# Protein abundance in wild-type mouse brown adipose tissue (rows 1–206 of 3304)

Brown adipose tissue was taken from wild-type control mice in a study of how brown fat cells make heme, the iron-containing cofactor of cytochromes and other mitochondrial proteins. Brown fat burns fuel to produce heat: its many mitochondria carry uncoupling protein 1 (UCP1), which lets protons leak back across the inner membrane so that fuel oxidation releases heat instead of making ATP. The comparison mice in the study lacked heme synthesis specifically in their fat cells.

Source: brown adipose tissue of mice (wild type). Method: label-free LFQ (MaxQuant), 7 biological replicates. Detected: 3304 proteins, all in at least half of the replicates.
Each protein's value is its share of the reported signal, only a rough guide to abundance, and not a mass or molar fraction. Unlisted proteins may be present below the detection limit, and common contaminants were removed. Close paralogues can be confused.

| gene | name | abundance (%) | seen in |
| --- | --- | --- | --- |
| Hba | Hemoglobin subunit alpha | 1.7 | 7/7 |
| Hbb-bs | Beta-globin | 1.4 | 7/7 |
| Ca3 | Carbonic anhydrase 3 | 1.1 | 7/7 |
| Fasn | Fatty acid synthase | 1.1 | 7/7 |
| Fabp4 | Fatty acid-binding protein, adipocyte | 1 | 7/7 |
| Aco2 | Aconitate hydratase, mitochondrial | 0.95 | 7/7 |
| Hadha | Trifunctional enzyme subunit alpha, mitochondrial | 0.88 | 7/7 |
| H4c1 | Histone H4 | 0.84 | 7/7 |
| Etfa | Electron transfer flavoprotein subunit alpha, mitochondrial | 0.84 | 7/7 |
| H2ax | Histone H2AX | 0.83 | 7/7 |
| Acaa2 | 3-ketoacyl-CoA thiolase, mitochondrial | 0.83 | 7/7 |
| Mdh2 | Malate dehydrogenase, mitochondrial | 0.82 | 7/7 |
| Hadh | Hydroxyacyl-coenzyme A dehydrogenase, mitochondrial | 0.78 | 7/7 |
| Acadl | Long-chain specific acyl-CoA dehydrogenase, mitochondrial | 0.72 | 7/7 |
| Eno1 | Alpha-enolase | 0.7 | 7/7 |
| Gapdh | Glyceraldehyde-3-phosphate dehydrogenase | 0.69 | 7/7 |
| Gpd1 | Glycerol-3-phosphate dehydrogenase [NAD(+)], cytoplasmic | 0.69 | 7/7 |
| Aldoa | Fructose-bisphosphate aldolase | 0.67 | 7/7 |
| H2bc4/H2bc9/H2bc14/… | Histone H2B type 1-C/E/G | 0.67 | 7/7 |
| Hadhb | Trifunctional enzyme subunit beta, mitochondrial | 0.66 | 7/7 |
| Ucp1 | Mitochondrial brown fat uncoupling protein 1 | 0.65 | 7/7 |
| Dbi | Acyl-CoA-binding protein | 0.63 | 7/7 |
| Cs | Citrate synthase, mitochondrial | 0.61 | 7/7 |
| Mtco2 | Cytochrome c oxidase subunit 2 | 0.58 | 7/7 |
| Hspd1 | 60 kDa heat shock protein, mitochondrial | 0.57 | 7/7 |
| Acta2/Actg2 | Actin, aortic smooth muscle | 0.57 | 7/7 |
| Acadm | Medium-chain specific acyl-CoA dehydrogenase, mitochondrial | 0.56 | 7/7 |
| Tkt | Transketolase | 0.55 | 7/7 |
| Etfb | Electron transfer flavoprotein subunit beta | 0.55 | 7/7 |
| Acly | ATP-citrate synthase | 0.53 | 7/7 |
| Ndufa4 | Cytochrome c oxidase subunit NDUFA4 | 0.52 | 7/7 |
| Acadvl | Very long-chain specific acyl-CoA dehydrogenase, mitochondrial | 0.51 | 7/7 |
| Idh3a | Isocitrate dehydrogenase [NAD] subunit alpha, mitochondrial | 0.51 | 7/7 |
| Eci1 | Enoyl-CoA delta isomerase 1, mitochondrial | 0.51 | 7/7 |
| Sdha | Succinate dehydrogenase [ubiquinone] flavoprotein subunit, mitochondrial | 0.49 | 7/7 |
| Cox5a | Cytochrome c oxidase subunit 5A, mitochondrial | 0.48 | 7/7 |
| Fh | Fumarate hydratase, mitochondrial | 0.46 | 7/7 |
| Cox6c | Cytochrome c oxidase subunit 6C | 0.45 | 7/7 |
| Sucla2 | Succinate--CoA ligase [ADP-forming] subunit beta, mitochondrial | 0.45 | 7/7 |
| Pkm | Pyruvate kinase PKM | 0.43 | 7/7 |
| Uqcrc1 | Cytochrome b-c1 complex subunit 1, mitochondrial | 0.42 | 7/7 |
| Actg1 | Actin, cytoplasmic 2 | 0.42 | 7/7 |
| Pdhb | Pyruvate dehydrogenase E1 component subunit beta, mitochondrial | 0.41 | 7/7 |
| H3-3a/H3-5 | Histone H3.3 | 0.41 | 7/7 |
| Dlst | Dihydrolipoyllysine-residue succinyltransferase component of 2-oxoglutarate dehydrogenase complex, mitochondrial | 0.41 | 7/7 |
| Vim | Vimentin | 0.4 | 7/7 |
| Cycs | Cytochrome c, somatic | 0.4 | 7/7 |
| Dlat | Dihydrolipoyllysine-residue acetyltransferase component of pyruvate dehydrogenase complex, mitochondrial | 0.39 | 7/7 |
| Ldhb | L-lactate dehydrogenase B chain | 0.39 | 7/7 |
| Ogdh | 2-oxoglutarate dehydrogenase complex component E1 | 0.39 | 7/7 |
| Me1 | NADP-dependent malic enzyme | 0.38 | 7/7 |
| Ndufs4 | NADH dehydrogenase [ubiquinone] iron-sulfur protein 4, mitochondrial | 0.38 | 7/7 |
| Slc25a5 | ADP/ATP translocase 2 | 0.38 | 7/7 |
| Acat1 | Acetyl-CoA acetyltransferase, mitochondrial | 0.37 | 7/7 |
| Pdha1 | Pyruvate dehydrogenase E1 component subunit alpha, somatic form, mitochondrial | 0.37 | 7/7 |
| Uqcrc2 | Cytochrome b-c1 complex subunit 2, mitochondrial | 0.36 | 7/7 |
| Cox7a1 | Cytochrome c oxidase subunit 7A1, mitochondrial | 0.36 | 7/7 |
| Rps27a | Ubiquitin-ribosomal protein eS31 fusion protein | 0.36 | 7/7 |
| Mdh1 | Malate dehydrogenase, cytoplasmic | 0.35 | 7/7 |
| Uqcrh | Cytochrome b-c1 complex subunit 6, mitochondrial | 0.34 | 7/7 |
| Gpd2 | Glycerol-3-phosphate dehydrogenase, mitochondrial | 0.34 | 7/7 |
| Echs1 | Enoyl-CoA hydratase, mitochondrial | 0.33 | 7/7 |
| Ldha | L-lactate dehydrogenase A chain | 0.33 | 7/7 |
| Cav1 | Caveolin-1 | 0.33 | 7/7 |
| Cox6b1 | Cytochrome c oxidase subunit 6B1 | 0.32 | 7/7 |
| Pc | Pyruvate carboxylase, mitochondrial | 0.32 | 7/7 |
| Acsl1 | Long-chain-fatty-acid--CoA ligase 1 | 0.32 | 7/7 |
| Cox4i1 | Cytochrome c oxidase subunit 4 isoform 1, mitochondrial | 0.32 | 7/7 |
| Suclg1 | Succinate--CoA ligase [ADP/GDP-forming] subunit alpha, mitochondrial | 0.32 | 7/7 |
| H1-2 | Histone H1.2 | 0.32 | 7/7 |
| Uqcrfs1 | Cytochrome b-c1 complex subunit Rieske, mitochondrial | 0.31 | 7/7 |
| Idh2 | Isocitrate dehydrogenase [NADP], mitochondrial | 0.31 | 7/7 |
| Eef1a1 | Elongation factor 1-alpha 1 | 0.3 | 7/7 |
| Hist1h2af/H2ac15/Hist1h2ap/… | Histone H2A type 1-F | 0.3 | 4/7 |
| Uqcr10 | Cytochrome b-c1 complex subunit 9 | 0.29 | 7/7 |
| Pgk1 | Phosphoglycerate kinase 1 | 0.29 | 7/7 |
| Decr1 | 2,4-dienoyl-CoA reductase [(3E)-enoyl-CoA-producing], mitochondrial | 0.29 | 7/7 |
| Glul | Glutamine synthetase | 0.29 | 7/7 |
| Tpi1 | Triosephosphate isomerase | 0.29 | 7/7 |
| Cd36 | Platelet glycoprotein 4 | 0.29 | 7/7 |
| Taldo1 | Transaldolase | 0.28 | 7/7 |
| H1-4 | Histone H1.4 | 0.28 | 7/7 |
| Dld | Dihydrolipoyl dehydrogenase, mitochondrial | 0.27 | 7/7 |
| Aldh6a1 | Methylmalonate-semialdehyde/malonate-semialdehyde dehydrogenase [acylating], mitochondrial | 0.27 | 7/7 |
| Plin1 | Perilipin-1 | 0.27 | 7/7 |
| Cox5b | Cytochrome c oxidase subunit 5B, mitochondrial | 0.27 | 7/7 |
| Idh3b | Isocitrate dehydrogenase | 0.26 | 7/7 |
| Hspe1 | 10 kDa heat shock protein, mitochondrial | 0.26 | 7/7 |
| Ces1d | Carboxylesterase 1D | 0.26 | 7/7 |
| Gpi | Glucose-6-phosphate isomerase | 0.25 | 7/7 |
| Hsd17b10 | 3-hydroxyacyl-CoA dehydrogenase type-2 | 0.25 | 7/7 |
| Hspa8 | Heat shock cognate 71 kDa protein | 0.24 | 7/7 |
| Sod2 | Superoxide dismutase [Mn], mitochondrial | 0.24 | 7/7 |
| Cox6a1 | Cytochrome c oxidase subunit 6A1, mitochondrial | 0.24 | 7/7 |
| Hspa9 | Stress-70 protein, mitochondrial | 0.23 | 7/7 |
| Uqcrb | Cytochrome b-c1 complex subunit 7 | 0.23 | 7/7 |
| Gstm1 | Glutathione S-transferase Mu 1 | 0.23 | 7/7 |
| Ywhae | 14-3-3 protein epsilon | 0.23 | 7/7 |
| Pgam1 | Phosphoglycerate mutase 1 | 0.23 | 7/7 |
| Gatd3 | Glutamine amidotransferase-like class 1 domain-containing protein 3, mitochondrial | 0.22 | 7/7 |
| Prdx3 | Thioredoxin-dependent peroxide reductase, mitochondrial | 0.22 | 7/7 |
| Cyc1 | Cytochrome c1, heme protein, mitochondrial | 0.22 | 7/7 |
| Atp5f1b | ATP synthase F(1) complex catalytic subunit beta, mitochondrial | 0.21 | 7/7 |
| Acads | Short-chain specific acyl-CoA dehydrogenase, mitochondrial | 0.21 | 7/7 |
| Atp5f1a | ATP synthase F(1) complex subunit alpha, mitochondrial | 0.21 | 7/7 |
| Mpc2 | Mitochondrial pyruvate carrier 2 | 0.21 | 7/7 |
| Ppia | Peptidyl-prolyl cis-trans isomerase A | 0.21 | 7/7 |
| Aldh2 | Aldehyde dehydrogenase, mitochondrial | 0.21 | 7/7 |
| Fabp3 | Fatty acid-binding protein, heart | 0.21 | 7/7 |
| Idh3g | Isocitrate dehydrogenase [NAD] subunit gamma 1, mitochondrial | 0.2 | 7/7 |
| Lgals1 | Galectin-1 | 0.2 | 7/7 |
| Cavin1 | Caveolae-associated protein 1 | 0.19 | 7/7 |
| Sepsecs | O-phosphoseryl-tRNA(Sec) selenium transferase | 0.19 | 7/7 |
| Myh4 | Myosin-4 | 0.19 | 7/7 |
| Tuba1a | Tubulin alpha-1A chain | 0.19 | 7/7 |
| Ndufa2 | NADH dehydrogenase [ubiquinone] 1 alpha subcomplex subunit 2 | 0.18 | 7/7 |
| Sdhb | Succinate dehydrogenase [ubiquinone] iron-sulfur subunit, mitochondrial | 0.18 | 7/7 |
| Ckm | Creatine kinase M-type | 0.18 | 7/7 |
| Ndufa9 | NADH dehydrogenase [ubiquinone] 1 alpha subcomplex subunit 9, mitochondrial | 0.18 | 7/7 |
| Pkn1 | Serine/threonine-protein kinase N1 | 0.18 | 7/7 |
| Hsp90ab1 | Heat shock protein HSP 90-beta | 0.18 | 7/7 |
| Anxa5 | Annexin A5 | 0.18 | 7/7 |
| Myl1 | Myosin light chain 1/3, skeletal muscle isoform | 0.18 | 7/7 |
| Pgd | 6-phosphogluconate dehydrogenase, decarboxylating | 0.18 | 7/7 |
| Ndufa8 | NADH dehydrogenase [ubiquinone] 1 alpha subcomplex subunit 8 | 0.17 | 7/7 |
| Phb2 | Prohibitin-2 | 0.17 | 7/7 |
| Prdx4 | Peroxiredoxin-4 | 0.17 | 7/7 |
| Ech1 | Delta(3,5)-Delta(2,4)-dienoyl-CoA isomerase, mitochondrial | 0.17 | 7/7 |
| Slc25a4 | ADP/ATP translocase 1 | 0.17 | 7/7 |
| Ndufa10 | NADH dehydrogenase [ubiquinone] 1 alpha subcomplex subunit 10, mitochondrial | 0.17 | 7/7 |
| Ndufs1 | NADH-ubiquinone oxidoreductase 75 kDa subunit, mitochondrial | 0.17 | 7/7 |
| Slc25a20 | Mitochondrial carnitine/acylcarnitine carrier protein | 0.17 | 7/7 |
| Ywhag | 14-3-3 protein gamma | 0.17 | 7/7 |
| Vdac2 | Non-selective voltage-gated ion channel VDAC2 | 0.17 | 7/7 |
| Tubb4b | Tubulin beta-4B chain | 0.16 | 7/7 |
| Acaca | Acetyl-CoA carboxylase 1 | 0.16 | 7/7 |
| Hnrnpa2b1 | Heterogeneous nuclear ribonucleoproteins A2/B1 | 0.16 | 7/7 |
| Ivd | Isovaleryl-CoA dehydrogenase, mitochondrial | 0.16 | 7/7 |
| Prdx5 | Peroxiredoxin-5, mitochondrial | 0.16 | 7/7 |
| Uqcrq | Cytochrome b-c1 complex subunit 8 | 0.15 | 7/7 |
| Ehd2 | EH domain-containing protein 2 | 0.15 | 7/7 |
| Mgst1 | Microsomal glutathione S-transferase 1 | 0.15 | 7/7 |
| S100a1 | Protein S100-A1 | 0.15 | 7/7 |
| Etfdh | Electron transfer flavoprotein-ubiquinone oxidoreductase, mitochondrial | 0.15 | 7/7 |
| Rab1b | Ras-related protein Rab-1B | 0.14 | 7/7 |
| Prdx1 | Peroxiredoxin-1 | 0.14 | 7/7 |
| Ndufa6 | NADH dehydrogenase [ubiquinone] 1 alpha subcomplex subunit 6 | 0.14 | 7/7 |
| Ndufs6 | NADH dehydrogenase [ubiquinone] iron-sulfur protein 6, mitochondrial | 0.14 | 7/7 |
| Ak2 | Adenylate kinase 2, mitochondrial | 0.14 | 7/7 |
| Ndufv1 | NADH dehydrogenase [ubiquinone] flavoprotein 1, mitochondrial | 0.14 | 7/7 |
| Ndufs3 | NADH dehydrogenase [ubiquinone] iron-sulfur protein 3, mitochondrial | 0.14 | 7/7 |
| Glud1 | Glutamate dehydrogenase 1, mitochondrial | 0.14 | 7/7 |
| Tmem14c | Transmembrane protein 14C | 0.14 | 7/7 |
| Prdx2 | Peroxiredoxin-2 | 0.13 | 7/7 |
| Slc25a42 | Mitochondrial coenzyme A transporter SLC25A42 | 0.13 | 7/7 |
| H1-0 | Histone H1.0 | 0.13 | 7/7 |
| Ndufs2 | NADH dehydrogenase [ubiquinone] iron-sulfur protein 2, mitochondrial | 0.13 | 7/7 |
| Stip1 | Stress-induced-phosphoprotein 1 | 0.13 | 7/7 |
| Aoc3 | Amine oxidase [copper-containing] 3 | 0.13 | 7/7 |
| Cox7a2 | Cytochrome c oxidase subunit 7A2, mitochondrial | 0.13 | 7/7 |
| Dbt | Lipoamide acyltransferase component of branched-chain alpha-keto acid dehydrogenase complex, mitochondrial | 0.13 | 7/7 |
| Hibadh | 3-hydroxyisobutyrate dehydrogenase, mitochondrial | 0.13 | 7/7 |
| Cox7c | Cytochrome c oxidase subunit 7C, mitochondrial | 0.13 | 4/7 |
| Ndufa12 | NADH dehydrogenase [ubiquinone] 1 alpha subcomplex subunit 12 | 0.13 | 7/7 |
| Anxa6 | Annexin | 0.13 | 7/7 |
| Vdac1 | Non-selective voltage-gated ion channel VDAC1 | 0.13 | 7/7 |
| Ahcyl1 | S-adenosylhomocysteine hydrolase-like protein 1 | 0.12 | 7/7 |
| Ndufs5 | NADH dehydrogenase [ubiquinone] iron-sulfur protein 5 | 0.12 | 7/7 |
| Myl11 | Myosin regulatory light chain 11 | 0.12 | 6/7 |
| Letmd1 | LETM1 domain-containing protein 1 | 0.12 | 7/7 |
| Coq8a | Atypical kinase COQ8A, mitochondrial | 0.12 | 7/7 |
| Tpm1 | Tropomyosin 1, alpha | 0.12 | 7/7 |
| Slc25a3 | Solute carrier family 25 member 3 | 0.12 | 7/7 |
| Calm3/Calm2/Calm1 | Calmodulin-3 | 0.12 | 7/7 |
| Isoc2a | Isochorismatase domain-containing protein 2A | 0.12 | 7/7 |
| Npc2 | NPC intracellular cholesterol transporter 2 | 0.12 | 7/7 |
| Serpina1c | Alpha-1-antitrypsin 1-3 | 0.12 | 7/7 |
| Ndufb11 | NADH dehydrogenase [ubiquinone] 1 beta subcomplex subunit 11, mitochondrial | 0.11 | 7/7 |
| Cpt2 | Carnitine O-palmitoyltransferase 2, mitochondrial | 0.11 | 7/7 |
| Tufm | Elongation factor Tu, mitochondrial | 0.11 | 7/7 |
| Phb1 | Prohibitin 1 | 0.11 | 7/7 |
| Apoa1 | Apolipoprotein A-I | 0.11 | 7/7 |
| Ndufa13 | NADH dehydrogenase [ubiquinone] 1 alpha subcomplex subunit 13 | 0.11 | 7/7 |
| Ndufb10 | NADH dehydrogenase [ubiquinone] 1 beta subcomplex subunit 10 | 0.11 | 7/7 |
| Pccb | Propionyl-CoA carboxylase beta chain, mitochondrial | 0.11 | 7/7 |
| Ndufb5 | NADH dehydrogenase [ubiquinone] 1 beta subcomplex subunit 5, mitochondrial | 0.11 | 7/7 |
| Hsd17b8 | (3R)-3-hydroxyacyl-CoA dehydrogenase | 0.11 | 7/7 |
| Hibch | 3-hydroxyisobutyryl-CoA hydrolase, mitochondrial | 0.11 | 7/7 |
| Pcca | Propionyl-CoA carboxylase alpha chain, mitochondrial | 0.11 | 7/7 |
| Tpm3 | Tpm3 protein | 0.11 | 7/7 |
| Bsg | Basigin | 0.11 | 7/7 |
| Rplp1 | Large ribosomal subunit protein P1 | 0.11 | 7/7 |
| Mtco1 | Cytochrome c oxidase subunit 1 | 0.1 | 7/7 |
| Nt5c3b | 7-methylguanosine phosphate-specific 5'-nucleotidase | 0.1 | 6/7 |
| Atp2a1 | Sarcoplasmic/endoplasmic reticulum calcium ATPase 1 | 0.1 | 7/7 |
| Rrbp1 | Ribosome-binding protein 1 | 0.1 | 7/7 |
| Hnrnpk | Heterogeneous nuclear ribonucleoprotein K | 0.1 | 7/7 |
| Coq9 | Ubiquinone biosynthesis protein COQ9, mitochondrial | 0.1 | 7/7 |
| Tf | Serotransferrin | 0.1 | 7/7 |
| Nme2 | Nucleoside diphosphate kinase B | 0.1 | 7/7 |
| Cpt1b | Carnitine O-palmitoyltransferase 1, muscle isoform | 0.099 | 7/7 |
| Sptan1 | Spectrin alpha chain, non-erythrocytic 1 | 0.099 | 7/7 |
| Ndufv2 | NADH dehydrogenase [ubiquinone] flavoprotein 2, mitochondrial | 0.099 | 7/7 |
| Thrsp | Thyroid hormone-inducible hepatic protein | 0.098 | 7/7 |
| Pygl | Glycogen phosphorylase, liver form | 0.098 | 7/7 |
| Cyb5b | Cytochrome b5 type B | 0.098 | 7/7 |

Mitochondrial enzymes of fatty acid beta-oxidation (Hadha, Hadhb, Acaa2, Acadl, Acadm, Acadvl) and the TCA cycle rank near the top, together with UCP1, cytochrome c and cytochrome oxidase subunits. The lipogenic enzymes Fasn and Acly and the adipocyte markers Fabp4, Ca3 and Gpd1 are also among the most abundant. Hemoglobin comes from blood in this well-vascularised tissue, and smooth muscle actin likely reflects its vessel walls. Values are each protein's share of the total protein signal, not absolute amounts.